# RAB12 (Ras-related protein Rab-12), Bos taurus

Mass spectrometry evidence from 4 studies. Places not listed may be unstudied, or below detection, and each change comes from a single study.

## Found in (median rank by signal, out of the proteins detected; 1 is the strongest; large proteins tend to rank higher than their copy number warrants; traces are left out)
- arcuate nucleus [rank 1600 of 4300 (1 study)]
- kidney [rank 2900 of 5200 (1 study)]

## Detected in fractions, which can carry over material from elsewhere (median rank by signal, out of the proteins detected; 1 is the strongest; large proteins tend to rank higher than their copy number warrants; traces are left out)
- rod outer segments, membranes [rank 290 of 2900 (1 study)]
- heart, mitochondria [rank 740 of 3500 (1 study)]